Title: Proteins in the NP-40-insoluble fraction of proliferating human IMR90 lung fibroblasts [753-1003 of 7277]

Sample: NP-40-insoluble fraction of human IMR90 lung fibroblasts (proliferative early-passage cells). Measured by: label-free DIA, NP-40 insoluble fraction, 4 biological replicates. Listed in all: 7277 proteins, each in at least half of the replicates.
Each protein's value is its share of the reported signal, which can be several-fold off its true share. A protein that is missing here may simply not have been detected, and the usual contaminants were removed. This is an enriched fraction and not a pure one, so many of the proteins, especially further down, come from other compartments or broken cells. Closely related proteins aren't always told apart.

{"rank": 753, "gene": "B4DLN1", "protein id": "B4DLN1", "amount (ppm)": 310, "detected in": "4/4"}
{"rank": 754, "gene": "ARHGAP1", "protein id": "Q07960", "amount (ppm)": 310, "detected in": "4/4"}
{"rank": 755, "gene": "RAB13", "protein id": "P51153", "amount (ppm)": 300, "detected in": "4/4"}
{"rank": 756, "gene": "SRSF10", "protein id": "O75494", "amount (ppm)": 300, "detected in": "4/4"}
{"rank": 757, "gene": "FAR1", "protein id": "Q8WVX9", "amount (ppm)": 300, "detected in": "4/4"}
{"rank": 758, "gene": "TUBB2A", "protein id": "Q13885", "amount (ppm)": 300, "detected in": "4/4"}
{"rank": 759, "gene": "CCN1", "protein id": "O00622", "amount (ppm)": 300, "detected in": "4/4"}
{"rank": 760, "gene": "PELO", "protein id": "Q9BRX2", "amount (ppm)": 300, "detected in": "4/4"}
{"rank": 761, "gene": "ZFPL1", "protein id": "O95159", "amount (ppm)": 300, "detected in": "4/4"}
{"rank": 762, "gene": "NDUFB4", "protein id": "O95168", "amount (ppm)": 300, "detected in": "4/4"}
{"rank": 763, "gene": "COPS4", "protein id": "Q9BT78", "amount (ppm)": 300, "detected in": "4/4"}
{"rank": 764, "gene": "PSMC5", "protein id": "P62195", "amount (ppm)": 300, "detected in": "4/4"}
{"rank": 765, "gene": "RAB14", "protein id": "P61106", "amount (ppm)": 300, "detected in": "4/4"}
{"rank": 766, "gene": "STUB1", "protein id": "Q9UNE7", "amount (ppm)": 300, "detected in": "4/4"}
{"rank": 767, "gene": "EIF5", "protein id": "P55010", "amount (ppm)": 300, "detected in": "4/4"}
{"rank": 768, "gene": "DHX15", "protein id": "O43143", "amount (ppm)": 300, "detected in": "4/4"}
{"rank": 769, "gene": "GMPPB", "protein id": "Q9Y5P6", "amount (ppm)": 300, "detected in": "4/4"}
{"rank": 770, "gene": "FAM3C", "protein id": "Q92520", "amount (ppm)": 300, "detected in": "4/4"}
{"rank": 771, "gene": "COX5B", "protein id": "P10606", "amount (ppm)": 300, "detected in": "4/4"}
{"rank": 772, "gene": "NDUFS2", "protein id": "O75306", "amount (ppm)": 300, "detected in": "4/4"}
{"rank": 773, "gene": "RAN", "protein id": "P62826", "amount (ppm)": 300, "detected in": "4/4"}
{"rank": 774, "gene": "TMEM97", "protein id": "Q5BJF2", "amount (ppm)": 300, "detected in": "4/4"}
{"rank": 775, "gene": "IDH3A", "protein id": "P50213", "amount (ppm)": 300, "detected in": "4/4"}
{"rank": 776, "gene": "LYPLA2", "protein id": "O95372", "amount (ppm)": 300, "detected in": "4/4"}
{"rank": 777, "gene": "CIAO1", "protein id": "O76071", "amount (ppm)": 300, "detected in": "4/4"}
{"rank": 778, "gene": "MPG", "protein id": "P29372", "amount (ppm)": 300, "detected in": "4/4"}
{"rank": 779, "gene": "MRPL9", "protein id": "Q9BYD2", "amount (ppm)": 300, "detected in": "4/4"}
{"rank": 780, "gene": "RAB3B", "protein id": "P20337", "amount (ppm)": 290, "detected in": "4/4"}
{"rank": 781, "gene": "GTF2I", "protein id": "P78347", "amount (ppm)": 290, "detected in": "4/4"}
{"rank": 782, "gene": "UROD", "protein id": "P06132", "amount (ppm)": 290, "detected in": "4/4"}
{"rank": 783, "gene": "ANXA11", "protein id": "P50995", "amount (ppm)": 290, "detected in": "4/4"}
{"rank": 784, "gene": "VAT1", "protein id": "Q99536", "amount (ppm)": 290, "detected in": "4/4"}
{"rank": 785, "gene": "ZYX", "protein id": "Q15942", "amount (ppm)": 290, "detected in": "4/4"}
{"rank": 786, "gene": "AXL", "protein id": "P30530", "amount (ppm)": 290, "detected in": "4/4"}
{"rank": 787, "gene": "SLC1A5", "protein id": "Q15758", "amount (ppm)": 290, "detected in": "4/4"}
{"rank": 788, "gene": "PIN1", "protein id": "Q13526", "amount (ppm)": 290, "detected in": "4/4"}
{"rank": 789, "gene": "MXRA8", "protein id": "Q9BRK3", "amount (ppm)": 290, "detected in": "4/4"}
{"rank": 790, "gene": "GNA11", "protein id": "P29992", "amount (ppm)": 290, "detected in": "4/4"}
{"rank": 791, "gene": "RUVBL1", "protein id": "Q9Y265", "amount (ppm)": 290, "detected in": "4/4"}
{"rank": 792, "gene": "UBASH3B", "protein id": "Q8TF42", "amount (ppm)": 290, "detected in": "4/4"}
{"rank": 793, "gene": "NDUFAB1", "protein id": "O14561", "amount (ppm)": 290, "detected in": "4/4"}
{"rank": 794, "gene": "TPM1", "protein id": "H7BYY1", "amount (ppm)": 290, "detected in": "4/4"}
{"rank": 795, "gene": "WDR18", "protein id": "Q9BV38", "amount (ppm)": 290, "detected in": "4/4"}
{"rank": 796, "gene": "RSL1D1", "protein id": "O76021", "amount (ppm)": 290, "detected in": "4/4"}
{"rank": 797, "gene": "NDUFV1", "protein id": "P49821", "amount (ppm)": 290, "detected in": "4/4"}
{"rank": 798, "gene": "CBR3", "protein id": "O75828", "amount (ppm)": 290, "detected in": "4/4"}
{"rank": 799, "gene": "SNX3", "protein id": "O60493", "amount (ppm)": 290, "detected in": "4/4"}
{"rank": 800, "gene": "TUBB4A", "protein id": "P04350", "amount (ppm)": 290, "detected in": "4/4"}
{"rank": 801, "gene": "PRPF6", "protein id": "O94906", "amount (ppm)": 290, "detected in": "4/4"}
{"rank": 802, "gene": "PDCD6", "protein id": "O75340", "amount (ppm)": 290, "detected in": "4/4"}
{"rank": 803, "gene": "BAG2", "protein id": "O95816", "amount (ppm)": 290, "detected in": "4/4"}
{"rank": 804, "gene": "PDGFRB", "protein id": "P09619", "amount (ppm)": 290, "detected in": "4/4"}
{"rank": 805, "gene": "UQCRFS1", "protein id": "P47985", "amount (ppm)": 290, "detected in": "4/4"}
{"rank": 806, "gene": "MEST", "protein id": "Q5EB52", "amount (ppm)": 290, "detected in": "4/4"}
{"rank": 807, "gene": "GNG12", "protein id": "Q9UBI6", "amount (ppm)": 290, "detected in": "4/4"}
{"rank": 808, "gene": "CARM1", "protein id": "Q86X55", "amount (ppm)": 290, "detected in": "4/4"}
{"rank": 809, "gene": "PFN2", "protein id": "P35080", "amount (ppm)": 290, "detected in": "4/4"}
{"rank": 810, "gene": "EIF3A", "protein id": "Q14152", "amount (ppm)": 290, "detected in": "4/4"}
{"rank": 811, "gene": "API5", "protein id": "Q9BZZ5", "amount (ppm)": 290, "detected in": "4/4"}
{"rank": 812, "gene": "KDELR1", "protein id": "P24390", "amount (ppm)": 290, "detected in": "4/4"}
{"rank": 813, "gene": "TIMP3", "protein id": "P35625", "amount (ppm)": 290, "detected in": "4/4"}
{"rank": 814, "gene": "EIF2A", "protein id": "Q9BY44", "amount (ppm)": 290, "detected in": "4/4"}
{"rank": 815, "gene": "CRTAP", "protein id": "O75718", "amount (ppm)": 290, "detected in": "4/4"}
{"rank": 816, "gene": "MEMO1", "protein id": "Q9Y316", "amount (ppm)": 290, "detected in": "4/4"}
{"rank": 817, "gene": "USO1", "protein id": "O60763", "amount (ppm)": 280, "detected in": "4/4"}
{"rank": 818, "gene": "ETFA", "protein id": "P13804", "amount (ppm)": 280, "detected in": "4/4"}
{"rank": 819, "gene": "PSMD4", "protein id": "P55036", "amount (ppm)": 280, "detected in": "4/4"}
{"rank": 820, "gene": "NOP58", "protein id": "Q9Y2X3", "amount (ppm)": 280, "detected in": "4/4"}
{"rank": 821, "gene": "ARMCX1", "protein id": "Q9P291", "amount (ppm)": 280, "detected in": "4/4"}
{"rank": 822, "gene": "STX10", "protein id": "O60499", "amount (ppm)": 280, "detected in": "4/4"}
{"rank": 823, "gene": "PSMC1", "protein id": "P62191", "amount (ppm)": 280, "detected in": "4/4"}
{"rank": 824, "gene": "RAB35", "protein id": "Q15286", "amount (ppm)": 280, "detected in": "4/4"}
{"rank": 825, "gene": "CSTF1", "protein id": "Q05048", "amount (ppm)": 280, "detected in": "4/4"}
{"rank": 826, "gene": "FUS", "protein id": "P35637", "amount (ppm)": 280, "detected in": "4/4"}
{"rank": 827, "gene": "SRP14", "protein id": "P37108", "amount (ppm)": 280, "detected in": "4/4"}
{"rank": 828, "gene": "KRT19", "protein id": "P08727", "amount (ppm)": 280, "detected in": "4/4"}
{"rank": 829, "gene": "PSMD14", "protein id": "O00487", "amount (ppm)": 280, "detected in": "4/4"}
{"rank": 830, "gene": "MTHFD1L", "protein id": "Q6UB35", "amount (ppm)": 280, "detected in": "4/4"}
{"rank": 831, "gene": "GMFB", "protein id": "P60983", "amount (ppm)": 280, "detected in": "4/4"}
{"rank": 832, "gene": "SGPL1", "protein id": "O95470", "amount (ppm)": 280, "detected in": "4/4"}
{"rank": 833, "gene": "DLAT", "protein id": "P10515", "amount (ppm)": 280, "detected in": "4/4"}
{"rank": 834, "gene": "RNPS1", "protein id": "Q15287", "amount (ppm)": 280, "detected in": "4/4"}
{"rank": 835, "gene": "PLD3", "protein id": "Q8IV08", "amount (ppm)": 280, "detected in": "4/4"}
{"rank": 836, "gene": "PRPF31", "protein id": "Q8WWY3", "amount (ppm)": 280, "detected in": "4/4"}
{"rank": 837, "gene": "EBNA1BP2", "protein id": "Q99848", "amount (ppm)": 280, "detected in": "4/4"}
{"rank": 838, "gene": "FKBP4", "protein id": "Q02790", "amount (ppm)": 280, "detected in": "4/4"}
{"rank": 839, "gene": "CTDNEP1", "protein id": "O95476", "amount (ppm)": 280, "detected in": "4/4"}
{"rank": 840, "gene": "HSP90B1", "protein id": "P14625", "amount (ppm)": 280, "detected in": "4/4"}
{"rank": 841, "gene": "PLGRKT", "protein id": "Q9HBL7", "amount (ppm)": 280, "detected in": "4/4"}
{"rank": 842, "gene": "EHD1", "protein id": "Q9H4M9", "amount (ppm)": 280, "detected in": "4/4"}
{"rank": 843, "gene": "YWHAH", "protein id": "Q04917", "amount (ppm)": 280, "detected in": "4/4"}
{"rank": 844, "gene": "MRPL22", "protein id": "Q9NWU5", "amount (ppm)": 280, "detected in": "4/4"}
{"rank": 845, "gene": "ATP6V0C", "protein id": "P27449", "amount (ppm)": 280, "detected in": "4/4"}
{"rank": 846, "gene": "MPC1", "protein id": "Q9Y5U8", "amount (ppm)": 280, "detected in": "2/4"}
{"rank": 847, "gene": "TRMT112", "protein id": "Q9UI30", "amount (ppm)": 280, "detected in": "4/4"}
{"rank": 848, "gene": "VPS18", "protein id": "Q9P253", "amount (ppm)": 280, "detected in": "4/4"}
{"rank": 849, "gene": "ATL3", "protein id": "Q6DD88", "amount (ppm)": 280, "detected in": "4/4"}
{"rank": 850, "gene": "DKC1", "protein id": "O60832", "amount (ppm)": 280, "detected in": "4/4"}
{"rank": 851, "gene": "GMPPA", "protein id": "Q96IJ6", "amount (ppm)": 280, "detected in": "4/4"}
{"rank": 852, "gene": "MGST1", "protein id": "P10620", "amount (ppm)": 280, "detected in": "4/4"}
{"rank": 853, "gene": "CSNK2B", "protein id": "P67870", "amount (ppm)": 280, "detected in": "4/4"}
{"rank": 854, "gene": "GPAA1", "protein id": "O43292", "amount (ppm)": 280, "detected in": "4/4"}
{"rank": 855, "gene": "RAB21", "protein id": "Q9UL25", "amount (ppm)": 280, "detected in": "4/4"}
{"rank": 856, "gene": "ITM2C", "protein id": "Q9NQX7", "amount (ppm)": 270, "detected in": "4/4"}
{"rank": 857, "gene": "PRKCA", "protein id": "P17252", "amount (ppm)": 270, "detected in": "4/4"}
{"rank": 858, "gene": "IPO7", "protein id": "O95373", "amount (ppm)": 270, "detected in": "4/4"}
{"rank": 859, "gene": "EPRS1", "protein id": "P07814", "amount (ppm)": 270, "detected in": "4/4"}
{"rank": 860, "gene": "SAR1A", "protein id": "Q9NR31", "amount (ppm)": 270, "detected in": "4/4"}
{"rank": 861, "gene": "ATP1B3", "protein id": "P54709", "amount (ppm)": 270, "detected in": "4/4"}
{"rank": 862, "gene": "FZD2", "protein id": "Q14332", "amount (ppm)": 270, "detected in": "4/4"}
{"rank": 863, "gene": "TRIP6", "protein id": "Q15654", "amount (ppm)": 270, "detected in": "4/4"}
{"rank": 864, "gene": "ATP6V1B2", "protein id": "P21281", "amount (ppm)": 270, "detected in": "4/4"}
{"rank": 865, "gene": "ARL6IP6", "protein id": "Q8N6S5", "amount (ppm)": 270, "detected in": "4/4"}
{"rank": 866, "gene": "TMEM9", "protein id": "Q9P0T7", "amount (ppm)": 270, "detected in": "4/4"}
{"rank": 867, "gene": "TRIM25", "protein id": "Q14258", "amount (ppm)": 270, "detected in": "4/4"}
{"rank": 868, "gene": "TBRG4", "protein id": "Q969Z0", "amount (ppm)": 270, "detected in": "4/4"}
{"rank": 869, "gene": "MRPL58", "protein id": "Q14197", "amount (ppm)": 270, "detected in": "4/4"}
{"rank": 870, "gene": "GPRC5A", "protein id": "Q8NFJ5", "amount (ppm)": 270, "detected in": "4/4"}
{"rank": 871, "gene": "PES1", "protein id": "O00541", "amount (ppm)": 270, "detected in": "4/4"}
{"rank": 872, "gene": "CELF1", "protein id": "Q92879", "amount (ppm)": 270, "detected in": "4/4"}
{"rank": 873, "gene": "TBL1XR1", "protein id": "Q9BZK7", "amount (ppm)": 270, "detected in": "4/4"}
{"rank": 874, "gene": "RIC8A", "protein id": "Q9NPQ8", "amount (ppm)": 270, "detected in": "4/4"}
{"rank": 875, "gene": "SRSF5", "protein id": "Q13243", "amount (ppm)": 270, "detected in": "4/4"}
{"rank": 876, "gene": "MTX2", "protein id": "O75431", "amount (ppm)": 270, "detected in": "4/4"}
{"rank": 877, "gene": "GABARAPL2", "protein id": "P60520", "amount (ppm)": 270, "detected in": "4/4"}
{"rank": 878, "gene": "GLRX3", "protein id": "O76003", "amount (ppm)": 270, "detected in": "4/4"}
{"rank": 879, "gene": "CHMP1A", "protein id": "Q9HD42", "amount (ppm)": 260, "detected in": "4/4"}
{"rank": 880, "gene": "PGRMC2", "protein id": "O15173", "amount (ppm)": 260, "detected in": "4/4"}
{"rank": 881, "gene": "RAB8A", "protein id": "P61006", "amount (ppm)": 260, "detected in": "4/4"}
{"rank": 882, "gene": "TRAM2", "protein id": "Q15035", "amount (ppm)": 260, "detected in": "4/4"}
{"rank": 883, "gene": "LDHB", "protein id": "P07195", "amount (ppm)": 260, "detected in": "4/4"}
{"rank": 884, "gene": "GRWD1", "protein id": "Q9BQ67", "amount (ppm)": 260, "detected in": "4/4"}
{"rank": 885, "gene": "DCTN6", "protein id": "O00399", "amount (ppm)": 260, "detected in": "4/4"}
{"rank": 886, "gene": "PSMA6", "protein id": "P60900", "amount (ppm)": 260, "detected in": "4/4"}
{"rank": 887, "gene": "SRRT", "protein id": "Q9BXP5", "amount (ppm)": 260, "detected in": "4/4"}
{"rank": 888, "gene": "HM13", "protein id": "Q8TCT9", "amount (ppm)": 260, "detected in": "4/4"}
{"rank": 889, "gene": "MRPS2", "protein id": "Q9Y399", "amount (ppm)": 260, "detected in": "4/4"}
{"rank": 890, "gene": "EEF1D", "protein id": "P29692", "amount (ppm)": 260, "detected in": "4/4"}
{"rank": 891, "gene": "SLC30A7", "protein id": "Q8NEW0", "amount (ppm)": 260, "detected in": "4/4"}
{"rank": 892, "gene": "PSMC3", "protein id": "P17980", "amount (ppm)": 260, "detected in": "4/4"}
{"rank": 893, "gene": "RBM39", "protein id": "Q14498", "amount (ppm)": 260, "detected in": "4/4"}
{"rank": 894, "gene": "PTPN1", "protein id": "P18031", "amount (ppm)": 260, "detected in": "4/4"}
{"rank": 895, "gene": "NDUFS7", "protein id": "O75251", "amount (ppm)": 260, "detected in": "4/4"}
{"rank": 896, "gene": "SNX18", "protein id": "Q96RF0", "amount (ppm)": 260, "detected in": "4/4"}
{"rank": 897, "gene": "PGAM5", "protein id": "Q96HS1", "amount (ppm)": 260, "detected in": "4/4"}
{"rank": 898, "gene": "PSMD2", "protein id": "Q13200", "amount (ppm)": 260, "detected in": "4/4"}
{"rank": 899, "gene": "RRAS2", "protein id": "P62070", "amount (ppm)": 260, "detected in": "4/4"}
{"rank": 900, "gene": "NDUFB11", "protein id": "Q9NX14", "amount (ppm)": 260, "detected in": "4/4"}
{"rank": 901, "gene": "TSR1", "protein id": "Q2NL82", "amount (ppm)": 260, "detected in": "4/4"}
{"rank": 902, "gene": "FKBP11", "protein id": "Q9NYL4", "amount (ppm)": 260, "detected in": "4/4"}
{"rank": 903, "gene": "RBM8A", "protein id": "Q9Y5S9", "amount (ppm)": 260, "detected in": "4/4"}
{"rank": 904, "gene": "ZFAND1", "protein id": "Q8TCF1", "amount (ppm)": 260, "detected in": "4/4"}
{"rank": 905, "gene": "ATP5MG", "protein id": "O75964", "amount (ppm)": 260, "detected in": "4/4"}
{"rank": 906, "gene": "RPL7L1", "protein id": "Q6DKI1", "amount (ppm)": 260, "detected in": "4/4"}
{"rank": 907, "gene": "CTNNB1", "protein id": "P35222", "amount (ppm)": 260, "detected in": "4/4"}
{"rank": 908, "gene": "PYGB", "protein id": "P11216", "amount (ppm)": 260, "detected in": "4/4"}
{"rank": 909, "gene": "VTA1", "protein id": "Q9NP79", "amount (ppm)": 260, "detected in": "4/4"}
{"rank": 910, "gene": "PGRMC1", "protein id": "O00264", "amount (ppm)": 260, "detected in": "4/4"}
{"rank": 911, "gene": "INA", "protein id": "Q16352", "amount (ppm)": 260, "detected in": "4/4"}
{"rank": 912, "gene": "SLC25A10", "protein id": "F6RGN5", "amount (ppm)": 260, "detected in": "4/4"}
{"rank": 913, "gene": "NAXE", "protein id": "Q8NCW5", "amount (ppm)": 260, "detected in": "4/4"}
{"rank": 914, "gene": "RPS29", "protein id": "P62273", "amount (ppm)": 260, "detected in": "4/4"}
{"rank": 915, "gene": "RFC4", "protein id": "P35249", "amount (ppm)": 260, "detected in": "4/4"}
{"rank": 916, "gene": "SUN2", "protein id": "Q9UH99", "amount (ppm)": 260, "detected in": "4/4"}
{"rank": 917, "gene": "GULP1", "protein id": "Q9UBP9", "amount (ppm)": 250, "detected in": "4/4"}
{"rank": 918, "gene": "CANX", "protein id": "P27824", "amount (ppm)": 250, "detected in": "4/4"}
{"rank": 919, "gene": "NOP10", "protein id": "Q9NPE3", "amount (ppm)": 250, "detected in": "4/4"}
{"rank": 920, "gene": "MYLK", "protein id": "Q15746", "amount (ppm)": 250, "detected in": "4/4"}
{"rank": 921, "gene": "AP3D1", "protein id": "O14617", "amount (ppm)": 250, "detected in": "4/4"}
{"rank": 922, "gene": "IMP4", "protein id": "Q96G21", "amount (ppm)": 250, "detected in": "4/4"}
{"rank": 923, "gene": "SLC16A3", "protein id": "O15427", "amount (ppm)": 250, "detected in": "4/4"}
{"rank": 924, "gene": "EXOSC1", "protein id": "Q9Y3B2", "amount (ppm)": 250, "detected in": "4/4"}
{"rank": 925, "gene": "TBL3", "protein id": "Q12788", "amount (ppm)": 250, "detected in": "4/4"}
{"rank": 926, "gene": "PRDX3", "protein id": "P30048", "amount (ppm)": 250, "detected in": "4/4"}
{"rank": 927, "gene": "XPOT", "protein id": "O43592", "amount (ppm)": 250, "detected in": "4/4"}
{"rank": 928, "gene": "SMAD2", "protein id": "Q15796", "amount (ppm)": 250, "detected in": "4/4"}
{"rank": 929, "gene": "ATP5MK", "protein id": "Q96IX5", "amount (ppm)": 250, "detected in": "4/4"}
{"rank": 930, "gene": "SPCS2", "protein id": "Q15005", "amount (ppm)": 250, "detected in": "4/4"}
{"rank": 931, "gene": "ATP5PB", "protein id": "P24539", "amount (ppm)": 250, "detected in": "4/4"}
{"rank": 932, "gene": "RTCA", "protein id": "O00442", "amount (ppm)": 250, "detected in": "4/4"}
{"rank": 933, "gene": "RAB1A", "protein id": "P62820", "amount (ppm)": 250, "detected in": "4/4"}
{"rank": 934, "gene": "PLOD3", "protein id": "O60568", "amount (ppm)": 250, "detected in": "4/4"}
{"rank": 935, "gene": "ACOT8", "protein id": "O14734", "amount (ppm)": 250, "detected in": "4/4"}
{"rank": 936, "gene": "LMAN2", "protein id": "Q12907", "amount (ppm)": 250, "detected in": "4/4"}
{"rank": 937, "gene": "LAMP2", "protein id": "P13473", "amount (ppm)": 250, "detected in": "4/4"}
{"rank": 938, "gene": "FDFT1", "protein id": "P37268", "amount (ppm)": 250, "detected in": "4/4"}
{"rank": 939, "gene": "ECHS1", "protein id": "P30084", "amount (ppm)": 250, "detected in": "4/4"}
{"rank": 940, "gene": "DDX56", "protein id": "Q9NY93", "amount (ppm)": 250, "detected in": "4/4"}
{"rank": 941, "gene": "NDUFS5", "protein id": "O43920", "amount (ppm)": 250, "detected in": "4/4"}
{"rank": 942, "gene": "DPM1", "protein id": "O60762", "amount (ppm)": 250, "detected in": "4/4"}
{"rank": 943, "gene": "SNRNP200", "protein id": "O75643", "amount (ppm)": 250, "detected in": "4/4"}
{"rank": 944, "gene": "ABHD12", "protein id": "Q8N2K0", "amount (ppm)": 250, "detected in": "4/4"}
{"rank": 945, "gene": "RAB2A", "protein id": "P61019", "amount (ppm)": 250, "detected in": "4/4"}
{"rank": 946, "gene": "ACVR1", "protein id": "Q04771", "amount (ppm)": 250, "detected in": "4/4"}
{"rank": 947, "gene": "COLGALT1", "protein id": "Q8NBJ5", "amount (ppm)": 250, "detected in": "4/4"}
{"rank": 948, "gene": "MRI1", "protein id": "Q9BV20", "amount (ppm)": 250, "detected in": "4/4"}
{"rank": 949, "gene": "USP10", "protein id": "Q14694", "amount (ppm)": 250, "detected in": "4/4"}
{"rank": 950, "gene": "DYNC1I2", "protein id": "Q13409", "amount (ppm)": 250, "detected in": "4/4"}
{"rank": 951, "gene": "P3H1", "protein id": "Q32P28", "amount (ppm)": 250, "detected in": "4/4"}
{"rank": 952, "gene": "RCL1", "protein id": "Q9Y2P8", "amount (ppm)": 250, "detected in": "4/4"}
{"rank": 953, "gene": "PFAS", "protein id": "O15067", "amount (ppm)": 240, "detected in": "4/4"}
{"rank": 954, "gene": "PPL", "protein id": "O60437", "amount (ppm)": 240, "detected in": "4/4"}
{"rank": 955, "gene": "GPC1", "protein id": "P35052", "amount (ppm)": 240, "detected in": "4/4"}
{"rank": 956, "gene": "SSRP1", "protein id": "Q08945", "amount (ppm)": 240, "detected in": "4/4"}
{"rank": 957, "gene": "NDUFS8", "protein id": "O00217", "amount (ppm)": 240, "detected in": "4/4"}
{"rank": 958, "gene": "BCLAF1", "protein id": "Q9NYF8", "amount (ppm)": 240, "detected in": "4/4"}
{"rank": 959, "gene": "ITPA", "protein id": "Q9BY32", "amount (ppm)": 240, "detected in": "4/4"}
{"rank": 960, "gene": "PSMA7", "protein id": "O14818", "amount (ppm)": 240, "detected in": "4/4"}
{"rank": 961, "gene": "LEO1", "protein id": "Q8WVC0", "amount (ppm)": 240, "detected in": "4/4"}
{"rank": 962, "gene": "SPART", "protein id": "Q8N0X7", "amount (ppm)": 240, "detected in": "4/4"}
{"rank": 963, "gene": "PNPLA6", "protein id": "Q8IY17", "amount (ppm)": 240, "detected in": "4/4"}
{"rank": 964, "gene": "XPO7", "protein id": "Q9UIA9", "amount (ppm)": 240, "detected in": "4/4"}
{"rank": 965, "gene": "KARS1", "protein id": "Q15046", "amount (ppm)": 240, "detected in": "4/4"}
{"rank": 966, "gene": "TMEM214", "protein id": "Q6NUQ4", "amount (ppm)": 240, "detected in": "4/4"}
{"rank": 967, "gene": "TSSC4", "protein id": "Q9Y5U2", "amount (ppm)": 240, "detected in": "4/4"}
{"rank": 968, "gene": "KPNA6", "protein id": "O60684", "amount (ppm)": 240, "detected in": "4/4"}
{"rank": 969, "gene": "UNC45A", "protein id": "Q9H3U1", "amount (ppm)": 240, "detected in": "4/4"}
{"rank": 970, "gene": "NCBP1", "protein id": "Q09161", "amount (ppm)": 240, "detected in": "4/4"}
{"rank": 971, "gene": "EIF3G", "protein id": "O75821", "amount (ppm)": 240, "detected in": "4/4"}
{"rank": 972, "gene": "UFL1", "protein id": "O94874", "amount (ppm)": 240, "detected in": "4/4"}
{"rank": 973, "gene": "AP3B1", "protein id": "O00203", "amount (ppm)": 240, "detected in": "4/4"}
{"rank": 974, "gene": "S100A11", "protein id": "P31949", "amount (ppm)": 240, "detected in": "4/4"}
{"rank": 975, "gene": "PEX11B", "protein id": "O96011", "amount (ppm)": 240, "detected in": "4/4"}
{"rank": 976, "gene": "ITGA5", "protein id": "P08648", "amount (ppm)": 240, "detected in": "4/4"}
{"rank": 977, "gene": "PHLDA2", "protein id": "Q53GA4", "amount (ppm)": 240, "detected in": "4/4"}
{"rank": 978, "gene": "DDX19A", "protein id": "Q9NUU7", "amount (ppm)": 240, "detected in": "4/4"}
{"rank": 979, "gene": "MBOAT7", "protein id": "Q96N66", "amount (ppm)": 240, "detected in": "4/4"}
{"rank": 980, "gene": "ANPEP", "protein id": "P15144", "amount (ppm)": 240, "detected in": "4/4"}
{"rank": 981, "gene": "LRP1", "protein id": "Q07954", "amount (ppm)": 240, "detected in": "4/4"}
{"rank": 982, "gene": "TRAM1", "protein id": "Q15629", "amount (ppm)": 240, "detected in": "4/4"}
{"rank": 983, "gene": "MFGE8", "protein id": "Q08431", "amount (ppm)": 240, "detected in": "4/4"}
{"rank": 984, "gene": "DDX50", "protein id": "Q9BQ39", "amount (ppm)": 240, "detected in": "4/4"}
{"rank": 985, "gene": "DYNLT1", "protein id": "P63172", "amount (ppm)": 240, "detected in": "4/4"}
{"rank": 986, "gene": "SLC38A2", "protein id": "Q96QD8", "amount (ppm)": 240, "detected in": "4/4"}
{"rank": 987, "gene": "ARPC5", "protein id": "O15511", "amount (ppm)": 240, "detected in": "4/4"}
{"rank": 988, "gene": "SKIC8", "protein id": "Q9GZS3", "amount (ppm)": 240, "detected in": "4/4"}
{"rank": 989, "gene": "NAPA", "protein id": "P54920", "amount (ppm)": 230, "detected in": "4/4"}
{"rank": 990, "gene": "COPS2", "protein id": "P61201", "amount (ppm)": 230, "detected in": "4/4"}
{"rank": 991, "gene": "MRPL16", "protein id": "Q9NX20", "amount (ppm)": 230, "detected in": "4/4"}
{"rank": 992, "gene": "STAU1", "protein id": "O95793", "amount (ppm)": 230, "detected in": "4/4"}
{"rank": 993, "gene": "BNIP1", "protein id": "Q12981", "amount (ppm)": 230, "detected in": "4/4"}
{"rank": 994, "gene": "NAT10", "protein id": "Q9H0A0", "amount (ppm)": 230, "detected in": "4/4"}
{"rank": 995, "gene": "NCLN", "protein id": "Q969V3", "amount (ppm)": 230, "detected in": "4/4"}
{"rank": 996, "gene": "PPID", "protein id": "Q08752", "amount (ppm)": 230, "detected in": "4/4"}
{"rank": 997, "gene": "PTBP1", "protein id": "P26599", "amount (ppm)": 230, "detected in": "4/4"}
{"rank": 998, "gene": "NEK7", "protein id": "Q8TDX7", "amount (ppm)": 230, "detected in": "4/4"}
{"rank": 999, "gene": "RHOB", "protein id": "P62745", "amount (ppm)": 230, "detected in": "3/4"}
{"rank": 1000, "gene": "SLC25A5", "protein id": "P05141", "amount (ppm)": 230, "detected in": "4/4"}
{"rank": 1001, "gene": "NDUFA9", "protein id": "Q16795", "amount (ppm)": 230, "detected in": "4/4"}
{"rank": 1002, "gene": "PLOD1", "protein id": "Q02809", "amount (ppm)": 230, "detected in": "4/4"}
{"rank": 1003, "gene": "NOL11", "protein id": "Q9H8H0", "amount (ppm)": 230, "detected in": "4/4"}